Arabidopsis thaliana RPL11 – Large ribosomal subunit protein uL11c

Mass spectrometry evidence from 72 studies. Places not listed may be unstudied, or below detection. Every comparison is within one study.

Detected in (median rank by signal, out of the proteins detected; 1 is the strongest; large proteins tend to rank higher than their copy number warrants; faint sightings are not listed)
whole plant | rank 170 of 4600 (5 studies, 85 to 620)
rosette | rank 170 of 2500 (5 studies, 83 to 390)
shoot | rank 220 of 4100 (6 studies, 120 to 1000)
seedling | rank 240 of 3800 (21 studies, middle half 170 to 770)
seedling (Arabidopsis thaliana with Actinacidiphila bryophytorum) | rank 200 of 2400 (1 study)
leaf | rank 220 of 2500 (15 studies, middle half 170 to 350)
seedling (Arabidopsis thaliana with Actinacidiphila cocklensis) | rank 220 of 2400 (1 study)
leaf epidermis (Arabidopsis thaliana with Fusarium graminearum) | rank 510 of 3600 (1 study)
leaf epidermis | rank 770 of 3700 (1 study)
seed | rank 1300 of 7800 (1 study)
dry seed | rank 1300 of 2800 (1 study)
cultured cells | rank 2200 of 3500 (1 study)
cell suspension culture | rank 2800 of 4800 (1 study)
root | rank 3500 of 7800 (2 studies, 2200 to 4800)

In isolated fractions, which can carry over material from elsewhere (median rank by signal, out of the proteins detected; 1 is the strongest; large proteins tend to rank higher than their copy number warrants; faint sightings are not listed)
seed, monosomes | rank 140 of 6300 (1 study)
leaf, soluble fraction | rank 140 of 2000 (2 studies, 120 to 150)
rosette, apoplast | rank 120 of 820 (1 study)
chloroplasts | rank 260 of 3700 (1 study)
leaf, thylakoid membranes | rank 170 of 1100 (3 studies, 140 to 180)
inflorescence, nuclei-enriched extract | rank 340 of 3200 (1 study)
shoot, thylakoids | rank 310 of 2600 (1 study)
leaf, membranes | rank 390 of 2600 (1 study)
leaf, cell wall | rank 400 of 2300 (1 study)
leaf, chloroplasts | rank 350 of 1400 (1 study)
seed, polysomes | rank 940 of 6400 (1 study)

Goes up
seeds of Arabidopsis thaliana Col-0 | 48 h vs 26 h after imbibition | 5.2x (n=3)
seeds of Arabidopsis thaliana Col-0 | 72 h vs 48 h after imbibition | 3.4x (n=3)
seeds of Arabidopsis thaliana accession Col-0 | imbibed (48 h) vs freshly harvested seeds, polysomal fraction | 13x (n=3)
seedlings of Arabidopsis thaliana Col-0 | clpc1 mutant vs wild type | 1.7x (n=3)
whole seedlings of Arabidopsis thaliana Col-0 grown 3 days in the dark | 12 h white light vs 0 h (etiolated) | 1.5x (n=3)
whole seedlings of Arabidopsis thaliana Col-0 grown 3 days in the dark | 24 h white light vs 0 h (etiolated) | 3.8x (n=3)
whole seedlings of Arabidopsis thaliana Col-0 grown 3 days in the dark | 48 h white light vs 0 h (etiolated) | 6.3x (n=3)
whole seedlings of Arabidopsis thaliana Col-0 grown 3 days in the dark | 72 h white light vs 0 h (etiolated) | 6.8x (n=3)
whole seedlings of Arabidopsis thaliana Col-0 grown 3 days in the dark | 96 h white light vs 0 h (etiolated) | 6.7x (n=3)
shoots of Arabidopsis thaliana seedlings | 48 h phosphate resupply vs continued phosphate starvation | 4.5x (n=4)
Arabidopsis thaliana cell suspension cultures | light-grown vs dark-grown | 1.6x (n=4)

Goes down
rosette leaves of hydroponically grown Arabidopsis thaliana Col-0 plants | simultaneous copper and iron deficiency vs control | 1.6x (n=4)
leaves of 28-day-old Arabidopsis thaliana plants | pNHP2 line vs wild type | 1.6x (n=3)
seeds of Arabidopsis thaliana accession Cvi-0 vs seeds of Arabidopsis thaliana accession Col-0 | Cvi-0 vs Col-0, imbibed seeds, monosomal fraction | 7.4x (n=3)
3-day-old Arabidopsis thaliana seedlings | bpg2 mutant with heterozygous uS10c deletion vs wild type | 2.5x (n=3)
seedlings of Arabidopsis thaliana Col-0 | 150 mM NaCl for 2 days vs untreated, in Col-0 | 3.5x (n=3)
6-day-old Arabidopsis thaliana Col-0 seedlings | lincomycin vs untreated, in Col-0 | 11x (n=3)
6-day-old Arabidopsis thaliana gun1-102 mutant seedlings | lincomycin vs untreated, in gun1-102 mutant | 12x (n=3)
whole Arabidopsis thaliana plants | var1-1 mutant vs wild type, under cold stress at 12 °C | 1.9x (n=3)
Arabidopsis thaliana Col-0 plants | nitrogen starvation vs control with nitrogen | 2.8x (n=4)
Arabidopsis thaliana plants | nitrogen starvation vs control with nitrogen, in atg5 knockout | 4.6x (n=4)
Arabidopsis thaliana plants | nitrogen starvation vs control with nitrogen, in atg7 knockout | 4.5x (n=4)
Arabidopsis thaliana plants | nitrogen starvation vs control with nitrogen, in atg8 nine-gene mutant | 3.1x (n=4)

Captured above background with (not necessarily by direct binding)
immunoprecipitates from total extracts of Arabidopsis thaliana seedlings | RPL18 pull-down vs Col-0 control | quantified only in RPL18 IP (n=2)
streptavidin pull-downs from Arabidopsis thaliana seedlings expressing RGA-TurboID vs streptavidin pull-downs from Arabidopsis thaliana seedlings expressing GFP-TurboID | RGA-TurboID pull-down vs GFP-TurboID control | 4.2x (n=3)